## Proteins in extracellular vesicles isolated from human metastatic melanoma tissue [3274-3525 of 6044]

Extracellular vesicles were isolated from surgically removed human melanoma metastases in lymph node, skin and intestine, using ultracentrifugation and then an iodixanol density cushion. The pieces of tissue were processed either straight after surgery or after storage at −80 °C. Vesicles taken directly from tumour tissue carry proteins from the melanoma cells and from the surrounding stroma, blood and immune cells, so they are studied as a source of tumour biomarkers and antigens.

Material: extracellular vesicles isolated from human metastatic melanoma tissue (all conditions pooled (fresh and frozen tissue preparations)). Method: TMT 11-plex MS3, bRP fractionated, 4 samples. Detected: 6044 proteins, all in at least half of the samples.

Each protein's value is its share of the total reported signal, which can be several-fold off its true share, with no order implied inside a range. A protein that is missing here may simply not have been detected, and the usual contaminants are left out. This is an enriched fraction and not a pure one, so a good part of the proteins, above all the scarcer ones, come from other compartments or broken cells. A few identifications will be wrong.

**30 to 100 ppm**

| gene | protein name |
| --- | --- |
| ABCD4 | Lysosomal cobalamin transporter ABCD4 |
| ACBD5 | Acyl-CoA-binding domain-containing protein 5 |
| ACTR10 | Actin-related protein 10 |
| ACTR8 | Actin-related protein 8 |
| ADCY9 | Adenylate cyclase type 9 |
| AFDN | Afadin |
| AIFM2 | Ferroptosis suppressor protein 1 |
| ANXA3 | Annexin A3 |
| ARHGEF10L | Rho guanine nucleotide exchange factor 10-like protein |
| ARIH1 | E3 ubiquitin-protein ligase ARIH1 |
| ARV1 | Protein ARV1 |
| ASAP1 | Arf-GAP with SH3 domain, ANK repeat and PH domain-containing protein 1 |
| AUH | Methylglutaconyl-CoA hydratase, mitochondrial |
| AZGP1 | Zinc-alpha-2-glycoprotein |
| B4GAT1 | Beta-1,4-glucuronyltransferase 1 |
| BAX | Apoptosis regulator BAX |
| BBC3 | Bcl-2-binding component 3, isoforms 1/2 |
| BMP1 | Bone morphogenetic protein 1 |
| C1S | Complement C1s subcomponent |
| C8G | Complement component C8 gamma chain |
| CADM1 | Cell adhesion molecule 1 |
| CD177 | CD177 antigen |
| CD48 | CD48 antigen |
| CFHR1 | Complement factor H-related protein 1 |
| CHD2 | Chromodomain-helicase-DNA-binding protein 2 |
| CIP2A | Protein CIP2A |
| CIRBP | Cold-inducible RNA-binding protein |
| CLN3 | Battenin |
| CLU | Clusterin |
| CMC1 | COX assembly mitochondrial protein homolog |
| COG2 | Conserved oligomeric Golgi complex subunit 2 |
| COMMD6 | COMM domain-containing protein 6 |
| COMMD8 | COMM domain-containing protein 8 |
| COPZ1 | Coatomer subunit zeta-1 |
| COQ5 | 2-methoxy-6-polyprenyl-1,4-benzoquinol methylase, mitochondrial |
| CPA3 | Mast cell carboxypeptidase A |
| CPNE2 | Copine-2 |
| CR1 | Complement receptor type 1 |
| CRBN | Protein cereblon |
| CRNKL1 | Crooked neck-like protein 1 |
| CROT | Peroxisomal carnitine O-octanoyltransferase |
| DAB2IP | Disabled homolog 2-interacting protein |
| DCAF8 | DDB1- and CUL4-associated factor 8 |
| DDX3Y | ATP-dependent RNA helicase DDX3Y |
| DDX49 | Probable ATP-dependent RNA helicase DDX49 |
| DDX52 | Probable ATP-dependent RNA helicase DDX52 |
| DEGS1 | Sphingolipid delta(4)-desaturase DES1 |
| DNAJC25 | DnaJ homolog subfamily C member 25 |
| DNPEP | Aspartyl aminopeptidase |
| DTX3L | E3 ubiquitin-protein ligase DTX3L |
| ECHDC1 | Ethylmalonyl-CoA decarboxylase |
| EGFL7 | Epidermal growth factor-like protein 7 |
| EIF2B4 | Translation initiation factor eIF2B subunit delta |
| EIF2D | Eukaryotic translation initiation factor 2D |
| EIF6 | Eukaryotic translation initiation factor 6 |
| ELAC2 | Zinc phosphodiesterase ELAC protein 2 |
| ELOC | Elongin-C |
| ELP2 | Elongator complex protein 2 |
| ENTPD5 | Nucleoside diphosphate phosphatase ENTPD5 |
| EPX | Eosinophil peroxidase |
| EWSR1 | RNA-binding protein EWS |
| EXOSC3 | Exosome complex component RRP40 |
| F9 | Coagulation factor IX |
| FAM177A1 | Protein FAM177A1 |
| FKBP2 | Peptidyl-prolyl cis-trans isomerase FKBP2 |
| FKBP5 | Peptidyl-prolyl cis-trans isomerase FKBP5 |
| FMNL3 | Formin-like protein 3 |
| FTH1 | Ferritin heavy chain |
| FYCO1 | FYVE and coiled-coil domain-containing protein 1 |
| GALK2 | N-acetylgalactosamine kinase |
| GBA2 | Non-lysosomal glucosylceramidase |
| GDAP2 | Ganglioside-induced differentiation-associated protein 2 |
| GDI1 | Rab GDP dissociation inhibitor alpha |
| GET4 | Golgi to ER traffic protein 4 homolog |
| GGT7 | Glutathione hydrolase 7 |
| GMFG | Glia maturation factor gamma |
| GSDME | Gasdermin-E |
| GULP1 | PTB domain-containing engulfment adapter protein 1 |
| GYPA | Glycophorin-A |
| HARS2 | Histidine--tRNA ligase, mitochondrial |
| HCFC1 | Host cell factor 1 |
| HIBCH | 3-hydroxyisobutyryl-CoA hydrolase, mitochondrial |
| HMOX1 | Heme oxygenase 1 |
| HS1BP3 | HCLS1-binding protein 3 |
| HSD17B8 | (3R)-3-hydroxyacyl-CoA dehydrogenase |
| IFIT3 | Interferon-induced protein with tetratricopeptide repeats 3 |
| IGBP1 | Immunoglobulin-binding protein 1 |
| INPP5K | Inositol polyphosphate 5-phosphatase K |
| INTS3 | Integrator complex subunit 3 |
| KANK1 | KN motif and ankyrin repeat domain-containing protein 1 |
| KIAA1217 | Sickle tail protein homolog |
| KLC4 | Kinesin light chain 4 |
| KLKB1 | Plasma kallikrein |
| KRAS | GTPase KRas |
| LBR | Delta(14)-sterol reductase LBR |
| LPGAT1 | Acyl-CoA:lysophosphatidylglycerol acyltransferase 1 |
| LRRC8C | Volume-regulated anion channel subunit LRRC8C |
| MAEA | E3 ubiquitin-protein transferase MAEA |
| MAN2C1 | Alpha-mannosidase 2C1 |
| MAP1LC3B | Microtubule-associated protein 1 light chain 3 beta |
| MARF1 | Meiosis regulator and mRNA stability factor 1 |
| MCMBP | Mini-chromosome maintenance complex-binding protein |
| MCTS1 | Malignant T-cell-amplified sequence 1 |
| MDK | Midkine |
| MEAK7 | MTOR-associated protein MEAK7 |
| MED1 | Mediator of RNA polymerase II transcription subunit 1 |
| MED14 | Mediator of RNA polymerase II transcription subunit 14 |
| MED16 | Mediator of RNA polymerase II transcription subunit 16 |
| METTL13 | eEF1A lysine and N-terminal methyltransferase |
| MFAP2 | Microfibrillar-associated protein 2 |
| MITF | Microphthalmia-associated transcription factor |
| MIX23 | Protein MIX23 |
| MLYCD | Malonyl-CoA decarboxylase, mitochondrial |
| MOCS1 | Molybdenum cofactor biosynthesis protein 1 |
| MPZL1 | Myelin protein zero-like protein 1 |
| MRE11 | Double-strand break repair protein MRE11 |
| MRPL12 | Large ribosomal subunit protein bL12m |
| MRPL46 | Large ribosomal subunit protein mL46 |
| MRPL53 | Large ribosomal subunit protein mL53 |
| MRPS28 | Small ribosomal subunit protein bS1m |
| MRTO4 | mRNA turnover protein 4 homolog |
| MSH2 | DNA mismatch repair protein Msh2 |
| MSRA | Mitochondrial peptide methionine sulfoxide reductase |
| MYG1 | MYG1 exonuclease |
| NAA35 | N-alpha-acetyltransferase 35, NatC auxiliary subunit |
| NCAM2 | Neural cell adhesion molecule 2 |
| NCAPG2 | Condensin-2 complex subunit G2 |
| NDUFA8 | NADH dehydrogenase [ubiquinone] 1 alpha subcomplex subunit 8 |
| NDUFAF3 | NADH dehydrogenase [ubiquinone] 1 alpha subcomplex assembly factor 3 |
| NDUFS5 | NADH dehydrogenase [ubiquinone] iron-sulfur protein 5 |
| NELFCD | Negative elongation factor C/D |
| NHLRC2 | NHL repeat-containing protein 2 |
| NMNAT1 | Nicotinamide/nicotinic acid mononucleotide adenylyltransferase 1 |
| NOLC1 | Nucleolar and coiled-body phosphoprotein 1 |
| NRBP2 | Nuclear receptor-binding protein 2 |
| NRDC | Nardilysin |
| NSFL1C | NSFL1 cofactor p47 |
| OARD1 | ADP-ribose glycohydrolase OARD1 |
| OCA2 | P protein |
| OCRL | Inositol polyphosphate 5-phosphatase OCRL |
| OGFR | Opioid growth factor receptor |
| OGT | UDP-N-acetylglucosamine--peptide N-acetylglucosaminyltransferase 110 kDa subunit |
| OVCA2 | Esterase OVCA2 |
| PADI4 | Protein-arginine deiminase type-4 |
| PAM | Peptidyl-glycine alpha-amidating monooxygenase |
| PCCB | Propionyl-CoA carboxylase beta chain, mitochondrial |
| PCYT1A | Choline-phosphate cytidylyltransferase A |
| PEX3 | Peroxisomal biogenesis factor 3 |
| PHGDH | D-3-phosphoglycerate dehydrogenase |
| PHKA2 | Phosphorylase b kinase regulatory subunit alpha, liver isoform |
| PHLDA1 | Pleckstrin homology-like domain family A member 1 |
| PIP4K2B | Phosphatidylinositol 5-phosphate 4-kinase type-2 beta |
| PLIN2 | Perilipin-2 |
| PLIN4 | Perilipin-4 |
| PLP1 | Myelin proteolipid protein |
| PLXND1 | Plexin-D1 |
| PNKP | Bifunctional polynucleotide phosphatase/kinase |
| PPP1CB | Serine/threonine-protein phosphatase PP1-beta catalytic subunit |
| PPP2R5A | Serine/threonine-protein phosphatase 2A 56 kDa regulatory subunit alpha isoform |
| PRKRA | Interferon-inducible double-stranded RNA-dependent protein kinase activator A |
| PRODH | Proline dehydrogenase 1, mitochondrial |
| PRORP | Mitochondrial ribonuclease P catalytic subunit |
| PRPF38B | Pre-mRNA-splicing factor 38B |
| PSMB4 | Proteasome subunit beta type-4 |
| PSMD9 | 26S proteasome non-ATPase regulatory subunit 9 |
| PSMG2 | Proteasome assembly chaperone 2 |
| PTGR1 | Prostaglandin reductase 1 |
| PTRHD1 | Putative peptidyl-tRNA hydrolase PTRHD1 |
| PUM1 | Pumilio homolog 1 |
| RAB24 | Ras-related protein Rab-24 |
| RAB27A | Ras-related protein Rab-27A |
| RABAC1 | Prenylated Rab acceptor protein 1 |
| RABEP2 | Rab GTPase-binding effector protein 2 |
| RABGEF1 | Rab5 GDP/GTP exchange factor |
| RALB | Ras-related protein Ral-B |
| RAPGEF6 | Rap guanine nucleotide exchange factor 6 |
| RBCK1 | RanBP-type and C3HC4-type zinc finger-containing protein 1 |
| RBM12B | RNA-binding protein 12B |
| RETREG3 | Reticulophagy regulator 3 |
| RGL2 | Ral guanine nucleotide dissociation stimulator-like 2 |
| RIF1 | Telomere-associated protein RIF1 |
| RINT1 | RAD50-interacting protein 1 |
| RNF145 | RING finger protein 145 |
| RNFT1 | E3 ubiquitin-protein ligase RNFT1 |
| RNMT | mRNA cap guanine-N(7) methyltransferase |
| RPAP1 | RNA polymerase II-associated protein 1 |
| RPP30 | Ribonuclease P protein subunit p30 |
| RPS21 | Small ribosomal subunit protein eS21 |
| RRM2B | Ribonucleoside-diphosphate reductase subunit M2 B |
| S100A12 | Protein S100-A12 |
| SAA4 | Serum amyloid A-4 protein |
| SARAF | Store-operated calcium entry-associated regulatory factor |
| SELENOS | Selenoprotein S |
| SF3A3 | Splicing factor 3A subunit 3 |
| SF3B6 | Splicing factor 3B subunit 6 |
| SHPK | Sedoheptulokinase |
| SHTN1 | Shootin-1 |
| SLC25A46 | Mitochondrial outer membrane protein SLC25A46 |
| SLC35A1 | CMP-sialic acid transporter |
| SLC38A7 | Sodium-coupled neutral amino acid transporter 7 |
| SLC7A6 | Y+L amino acid transporter 2 |
| SLFN5 | Schlafen family member 5 |
| SMG5 | Nonsense-mediated mRNA decay factor SMG5 |
| SNRPD3 | Small nuclear ribonucleoprotein Sm D3 |
| SNU13 | NHP2-like protein 1 |
| SNX33 | Sorting nexin-33 |
| ST7 | Suppressor of tumorigenicity 7 protein |
| STK38L | Serine/threonine-protein kinase 38-like |
| SUCO | SUN domain-containing ossification factor |
| SUGP2 | SURP and G-patch domain-containing protein 2 |
| SYNJ1 | Synaptojanin-1 |
| TANC1 | Protein TANC1 |
| TAPBPL | Tapasin-related protein |
| TBC1D5 | TBC1 domain family member 5 |
| TCF25 | Ribosome quality control complex subunit TCF25 |
| THOC3 | THO complex subunit 3 |
| THOP1 | Thimet oligopeptidase |
| TIMM10 | Mitochondrial import inner membrane translocase subunit Tim10 |
| TIMM13 | Mitochondrial import inner membrane translocase subunit Tim13 |
| TJP1 | Tight junction protein 1 |
| TMEM127 | Transmembrane protein 127 |
| TMEM135 | Transmembrane protein 135 |
| TMEM168 | Transmembrane protein 168 |
| TOMM20 | Mitochondrial import receptor subunit TOM20 homolog |
| TP53RK | EKC/KEOPS complex subunit TP53RK |
| TRAPPC6B | Trafficking protein particle complex subunit 6B |
| TRIOBP | TRIO and F-actin-binding protein |
| TRMT1 | tRNA (guanine(26)-N(2))-dimethyltransferase |
| TRMT61B | tRNA (adenine(58)-N(1))-methyltransferase, mitochondrial |
| TSPAN5 | Tetraspanin-5 |
| TSPAN6 | Tetraspanin-6 |
| TTR | Transthyretin |
| TUBB4A | Tubulin beta-4A chain |
| TUBB4B | Tubulin beta-4B chain |
| TULP3 | Tubby-related protein 3 |
| TUSC3 | Dolichyl-diphosphooligosaccharide--protein glycosyltransferase subunit TUSC3 |
| TXNDC15 | Thioredoxin domain-containing protein 15 |
| UBR1 | E3 ubiquitin-protein ligase UBR1 |
| VAMP5 | Vesicle-associated membrane protein 5 |
| VAV1 | Proto-oncogene vav |
| VPS28 | Vacuolar protein sorting-associated protein 28 homolog |
| VTA1 | Vacuolar protein sorting-associated protein VTA1 homolog |
| WASF2 | Actin-binding protein WASF2 |
| WDR19 | WD repeat-containing protein 19 |
| WDR44 | WD repeat-containing protein 44 |
| ZC3HAV1L | Zinc finger CCCH-type antiviral protein 1-like |
| ZDHHC18 | Palmitoyltransferase ZDHHC18 |
| ZDHHC5 | Palmitoyltransferase ZDHHC5 |
| ZFP62 | Zinc finger protein 62 homolog |
| ZFYVE16 | Zinc finger FYVE domain-containing protein 16 |
| ZNF135 | Zinc finger protein 135 |
| ZYG11B | Protein zyg-11 homolog B |